## Cap1 (Adenylyl cyclase-associated protein 1) in Mus musculus (entries 1 to 213 of 640)

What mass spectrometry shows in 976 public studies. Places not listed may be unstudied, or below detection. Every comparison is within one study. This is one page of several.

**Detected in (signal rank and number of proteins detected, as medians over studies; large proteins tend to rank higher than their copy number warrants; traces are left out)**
* RAW264.7 cells (Mus musculus with Streptococcus suis)	rank 14 of 2800 (1 study)
* MutuDC cells	rank 29 of 6400 (1 study)
* spleen T cells	rank 24 of 3300 (1 study)
* preosteoclasts	rank 32 of 5600 (1 study)
* cultured microglia	rank 46 of 7000 (1 study)
* alveolar macrophages	rank 41 of 4000 (1 study)
* bone marrow monocytes	rank 43 of 4100 (1 study)
* naive CD8+ T cells	rank 46 of 4700 (2 studies, 43 to 50)
* bone marrow-derived macrophages (Mus musculus with Mycobacterium avium)	rank 35 of 2100 (1 study)
* middle cerebral artery	rank 25 of 1100 (1 study)
* monocytic MDSCs	rank 33 of 1900 (1 study)
* blood myeloid cells	rank 61 of 6000 (1 study)
* bone marrow-derived macrophages	rank 47 of 3600 (13 studies, middle half 35 to 57)
* spinal cord macrophages	rank 75 of 8400 (1 study)
* γδT17 cells	rank 67 of 6100 (1 study)
* splenic CD4+ T cells	rank 37 of 1700 (1 study)
* Hoxb8-derived neutrophils	rank 61 of 3900 (1 study)
* spleen B cells	rank 76 of 5900 (2 studies, 70 to 83)
* splenic red pulp macrophages	rank 81 of 6400 (1 study)
* CD4+ T cells	rank 79 of 6100 (9 studies, middle half 54 to 120)
* Hoxb8-derived macrophages	rank 76 of 5100 (2 studies, 24 to 130)
* microglia	rank 80 of 5600 (10 studies, middle half 61 to 96)
* peritoneal mast cells	rank 74 of 4700 (1 study)
* bone marrow pro/pre-B cells	rank 70 of 4200 (1 study)
* granulosa cells	rank 62 of 3200 (1 study)
* lung neutrophils	rank 70 of 4000 (2 studies, 31 to 110)
* splenic marginal zone B cells	rank 78 of 4900 (1 study)
* marginal zone B cells	rank 79 of 4900 (1 study)
* peritoneal exudate cells	rank 78 of 4700 (1 study)
* N9 microglia	rank 90 of 6300 (1 study)
* kidney glomerulus	rank 110 of 8800 (1 study)
* lineage-negative bone marrow cells	rank 72 of 4000 (1 study)
* AML cells	rank 87 of 5600 (1 study)
* bone marrow neutrophils	rank 72 of 3700 (4 studies, 35 to 96)
* B cells	rank 94 of 6000 (3 studies, 75 to 150)
* cortical astrocytes	rank 98 of 6500 (1 study)
* lung tumor	rank 86 of 5000 (2 studies, 24 to 150)
* bone marrow-derived dendritic cells	rank 66 of 2900 (2 studies, 57 to 75)
* blood basophils	rank 75 of 3700 (1 study)
* activated splenocytes	rank 89 of 5000 (1 study)
* cardiac endothelial cells	rank 58 of 2100 (1 study)
* RAW264.7 cells	rank 78 of 3800 (6 studies, 41 to 190)
* macrophages	rank 96 of 5500 (2 studies, 41 to 150)
* peripheral nerve	rank 71 of 2900 (1 study)
* spleen	rank 100 of 6100 (13 studies, middle half 68 to 180)
* T-cell blasts	rank 88 of 4100 (1 study)
* immortalized macrophages	rank 80 of 3400 (2 studies, 46 to 120)
* naive CD4+ T cells	rank 81 of 3500 (4 studies, 33 to 130)
* osteoclasts	rank 81 of 3400 (1 study)
* cortical thymic epithelial cells	rank 76 of 2900 (1 study)
* bone marrow-derived dendritic cells (Mus musculus with Murine coronavirus)	rank 72 of 2600 (1 study)
* tenocytes	rank 120 of 6200 (1 study)
* CD8+ T cells	rank 120 of 6500 (15 studies, middle half 80 to 260)
* activated B cells	rank 130 of 7800 (2 studies, 82 to 180)
* T cells	rank 110 of 5100 (4 studies, 29 to 280)
* B16-F10 cells	rank 130 of 7400 (1 study)
* liver endothelial cells	rank 100 of 4100 (1 study)
* cortical GFP-negative cells	rank 100 of 3900 (2 studies, 81 to 120)
* mini-oocytes	rank 130 of 6000 (1 study)
* liver sinusoidal endothelial cells	rank 130 of 6500 (1 study)
* natural killer cells	rank 110 of 4600 (2 studies, 35 to 190)
* myeloid-derived suppressor cells	rank 32 of 340 (1 study)
* immortalized bone marrow-derived macrophages	rank 120 of 4400 (5 studies, 35 to 340)
* synovial fluid	rank 80 of 2000 (1 study)
* peritoneal macrophages	rank 150 of 6800 (1 study)
* blood progenitor cells	rank 170 of 8300 (1 study)
* cytotoxic T cells	rank 150 of 6600 (5 studies, 84 to 190)
* activated T cells	rank 91 of 2300 (1 study)
* reprogrammed hepatocytes	rank 120 of 3800 (1 study)
* glomeruli	rank 190 of 9700 (1 study)
* pre-B cells	rank 110 of 3000 (2 studies, 63 to 150)
* pericytes	rank 140 of 5000 (1 study)
* cultured hippocampal neurons	rank 130 of 4400 (1 study)
* calvarial osteoblasts	rank 140 of 4800 (1 study)
* cortico-hippocampal neurons	rank 130 of 3800 (1 study)
* Ba/F3 cells	rank 150 of 4900 (3 studies, 97 to 150)
* bone marrow	rank 110 of 2600 (5 studies, 42 to 220)
* lymph node T cells	rank 180 of 7000 (1 study)
* round spermatids	rank 170 of 6100 (2 studies, 140 to 190)
* colonic mucus	rank 87 of 1500 (1 study)
* forearm bone	rank 180 of 6400 (1 study)
* cecum	rank 150 of 4200 (1 study)
* testis	rank 170 of 5200 (9 studies, middle half 130 to 340)
* iKras PDAC cells	rank 170 of 5100 (1 study)
* BV-2 cells	rank 180 of 6000 (5 studies, 87 to 330)
* NCU10K cells	rank 140 of 3600 (1 study)
* dorsal root ganglion macrophages	rank 100 of 1900 (1 study)
* prefrontal cortex	rank 180 of 5600 (4 studies, 150 to 460)
* thoracic aorta	rank 160 of 4400 (2 studies, 150 to 170)
* colon	rank 140 of 3300 (12 studies, middle half 120 to 290)
* nucleus pulposus	rank 160 of 4300 (1 study)
* thymus	rank 220 of 7800 (3 studies, 71 to 410)
* aorta	rank 130 of 2800 (6 studies, 86 to 340)
* kidney abscess (Mus musculus with Staphylococcus aureus)	rank 110 of 2100 (1 study)
* circle of Willis	rank 160 of 4000 (1 study)
* skin fibroblasts	rank 180 of 5400 (1 study)
* mast cells	rank 210 of 6600 (1 study)
* IMG microglial cells	rank 220 of 7700 (2 studies, 160 to 290)
* lung	rank 180 of 5000 (22 studies, middle half 130 to 240)
* calvaria	rank 180 of 4600 (1 study)
* lymph node fibroblastic reticular cells	rank 140 of 2800 (1 study)
* sublingual gland	rank 170 of 3900 (1 study)
* distal colon	rank 210 of 6000 (1 study)
* small mesenteric artery	rank 90 of 1100 (1 study)
* hepatocellular carcinoma tumor	rank 91 of 1100 (1 study)
* preMegE bone marrow progenitors	rank 180 of 4200 (1 study)
* PMJ2-R cells	rank 53 of 370 (1 study)
* pulmonary artery smooth muscle cells	rank 130 of 2200 (1 study)
* LLC cells	rank 210 of 5500 (1 study)
* MH22a cells	rank 230 of 6300 (1 study)
* C2C12 cells	rank 230 of 6100 (2 studies, 220 to 240)
* frontal cortex	rank 190 of 4200 (3 studies, 190 to 320)
* striatum	rank 200 of 4700 (11 studies, middle half 140 to 230)
* superior mesenteric artery	rank 150 of 2400 (1 study)
* spinal cord neural stem cells	rank 220 of 5400 (1 study)
* pancreatic cancer organoids	rank 210 of 5100 (1 study)
* Pfa1 cells	rank 190 of 4100 (1 study)
* hippocampal slice culture	rank 130 of 1800 (1 study)
* mesangial cells	rank 180 of 3500 (1 study)
* spermatogonia	rank 230 of 5900 (2 studies, 190 to 280)
* cortical neurons (Mus musculus with West Nile virus)	rank 210 of 4800 (1 study)
* pelvis	rank 240 of 6100 (1 study)
* cortical cultures (Mus musculus with Human alphaherpesvirus 1)	rank 200 of 4100 (1 study)
* podocytes	rank 230 of 5500 (2 studies, 160 to 290)
* embryonic fibroblasts	rank 210 of 4800 (26 studies, middle half 160 to 340)
* J774A.1 cells	rank 170 of 3200 (2 studies, 97 to 250)
* EpH4 cells	rank 130 of 1800 (1 study)
* ML-1 cells	rank 260 of 7000 (1 study)
* cochlea	rank 110 of 1300 (1 study)
* medial prefrontal cortex	rank 160 of 2400 (1 study)
* CLU177 cells	rank 200 of 4100 (1 study)
* cancer-associated fibroblasts	rank 240 of 5500 (1 study)
* dentate gyrus	rank 200 of 3800 (2 studies, 120 to 280)
* MPC3 cells	rank 170 of 2500 (1 study)
* AML12 cells	rank 210 of 3900 (2 studies, 180 to 230)
* abscess interface (Mus musculus with Staphylococcus aureus)	rank 160 of 2200 (1 study)
* NIH-3T3 cells	rank 220 of 4600 (8 studies, middle half 180 to 230)
* liver-recruited macrophages	rank 230 of 4600 (1 study)
* GT1-7 cells	rank 210 of 3700 (1 study)
* aortic root	rank 170 of 2400 (1 study)
* fibroblasts	rank 280 of 6400 (2 studies, 250 to 310)
* epididymal white adipose tissue	rank 250 of 4800 (5 studies, 140 to 570)
* proximal colon	rank 280 of 5900 (1 study)
* forepaw	rank 210 of 3500 (1 study)
* leukemia stem cells	rank 280 of 6100 (2 studies, 280 to 290)
* activated CD4+ T cells	rank 250 of 4600 (2 studies, 180 to 310)
* femur	rank 220 of 3700 (2 studies)
* C2C12 myoblasts	rank 150 of 1700 (1 study)
* bone marrow stromal cells	rank 100 of 800 (1 study)
* small intestine	rank 260 of 5200 (3 studies, 120 to 300)
* muscle satellite cells	rank 190 of 2700 (1 study)
* Hoxb8-FL cells	rank 190 of 2600 (1 study)
* spermatocytes	rank 310 of 7000 (1 study)
* BMA3.1A7 cells	rank 280 of 5500 (1 study)
* alveolar type 2 cells	rank 230 of 3700 (1 study)
* bEnd.3 cells	rank 280 of 5300 (2 studies, 90 to 460)
* TtT/GF cells	rank 170 of 2000 (1 study)
* sciatic nerve	rank 280 of 5500 (6 studies, 78 to 360)
* gonadal white adipocytes	rank 330 of 7600 (1 study)
* hematopoietic stem cells	rank 150 of 1500 (3 studies, 120 to 380)
* hippocampus	rank 240 of 4100 (49 studies, middle half 210 to 350)
* B16 cells	rank 290 of 5600 (1 study)
* intestine	rank 300 of 6000 (4 studies, 67 to 530)
* posterior presomitic mesoderm	rank 330 of 7400 (1 study)
* olfactory bulb	rank 240 of 3600 (3 studies, 220 to 240)
* cerebral cortex	rank 260 of 4400 (16 studies, middle half 220 to 560)
* lung adenocarcinoma cells	rank 300 of 5500 (1 study)
* mammary tumor cells	rank 210 of 2800 (2 studies, 110 to 310)
* astrocytes	rank 330 of 6800 (2 studies, 120 to 540)
* corpus callosum	rank 290 of 5100 (2 studies, 190 to 390)
* large intestine	rank 340 of 7300 (1 study)
* gastric epithelial cells	rank 270 of 4400 (1 study)
* Hepa 1-6 cells	rank 320 of 6100 (2 studies, 230 to 410)
* J774A.1 macrophages	rank 41 of 98 (1 study)
* KPK cells	rank 250 of 3700 (1 study)
* spinal cord stem cell cultures	rank 290 of 4900 (1 study)
* stomach	rank 370 of 7700 (3 studies, 290 to 400)
* Hoxb8 progenitor cells	rank 290 of 4800 (1 study)
* colon epithelial cells	rank 290 of 4700 (5 studies, 99 to 320)
* lung fibroblasts	rank 360 of 7100 (1 study)
* LM3 cells	rank 330 of 5800 (1 study)
* head	rank 330 of 5800 (1 study)
* motor cortex	rank 200 of 2100 (1 study)
* brain	rank 280 of 4200 (46 studies, middle half 220 to 560)
* cortical cultures	rank 230 of 2700 (2 studies, 180 to 270)
* glomerular endothelial cells	rank 280 of 4000 (1 study)
* pancreatic islets	rank 330 of 5500 (7 studies, 200 to 950)
* ventral tegmental area	rank 250 of 3200 (1 study)
* preCFU-E bone marrow progenitors	rank 300 of 4400 (1 study)
* CT26 cells	rank 210 of 2100 (1 study)
* lung tumor-derived cells	rank 190 of 1800 (1 study)
* intestinal dendritic cells	rank 110 of 580 (1 study)
* caudate putamen	rank 180 of 1500 (1 study)
* dentate gyrus granule cell layer	rank 280 of 3700 (1 study)
* induced regulatory T cells	rank 280 of 3800 (1 study)
* aortic arch	rank 190 of 1700 (3 studies, 100 to 450)
* jejunum	rank 320 of 4500 (4 studies, 180 to 540)
* cortex	rank 280 of 3400 (4 studies, 210 to 660)
* bronchoalveolar lavage fluid	rank 210 of 1900 (2 studies, 190 to 230)
* mixed forebrain culture	rank 290 of 3300 (1 study)
* hippocampal CA pyramidal cell layer	rank 310 of 3800 (1 study)
* ileum	rank 200 of 1600 (3 studies, 100 to 390)
* E0771 cells	rank 390 of 6000 (1 study)
* brain endothelial cells	rank 280 of 3100 (7 studies, 190 to 470)
* primary neurons	rank 360 of 5000 (2 studies, 200 to 520)
* retinal progenitor cells	rank 350 of 4700 (1 study)
* anterior presomitic mesoderm	rank 440 of 7500 (1 study)
* oocytes and preimplantation embryos	rank 260 of 2600 (1 study)
* dorsal root ganglion	rank 460 of 7900 (3 studies, 370 to 510)
* neural progenitor cells	rank 250 of 2400 (3 studies, 180 to 680)
* embryo head	rank 450 of 7400 (1 study)
* intestinal organoids	rank 360 of 4600 (3 studies, 320 to 1100)
* midbrain	rank 380 of 5100 (1 study)